== GMPS – GMP synthase [glutamine-hydrolyzing] in Bos taurus ==

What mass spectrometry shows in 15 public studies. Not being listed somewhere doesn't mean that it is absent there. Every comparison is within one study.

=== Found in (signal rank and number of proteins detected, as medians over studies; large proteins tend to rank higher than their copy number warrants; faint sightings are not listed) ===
MDBK cells [no. 300 of 3100 (1 study)]
MDBK cells (Bos taurus with Caprine alphaherpesvirus 1) [no. 310 of 3100 (1 study)]
myoblasts [no. 870 of 4800 (1 study)]
testis [no. 900 of 4400 (1 study)]
corpus luteum [no. 580 of 1700 (1 study)]
granulosa cells [no. 970 of 4100 (1 study)]
cumulus cells [no. 840 of 2100 (1 study)]
oocytes [no. 550 of 840 (1 study)]
anterior pituitary [no. 1200 of 3800 (1 study)]
kidney [no. 1600 of 5200 (1 study)]
endometrial epithelial cells [no. 980 of 1700 (1 study)]
peripheral blood lymphocytes [no. 1200 of 1900 (1 study)]
blastocyst [no. 1300 of 2300 (1 study)]
rumen epithelium [no. 1500 of 3000 (1 study)]
arcuate nucleus [no. 1900 of 4300 (1 study)]
submandibular gland [no. 2000 of 3100 (1 study)]

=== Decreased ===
estrous cycle day 8-12 vs day 5-7, in corpus luteum of German Fleckvieh dairy cows: 8.1-fold (n=8)
conventional differentiation medium vs undifferentiated myoblasts in myoblast medium, in primary bovine myoblast lines derived from skeletal muscle and expanded in culture: 1.6-fold (n=2)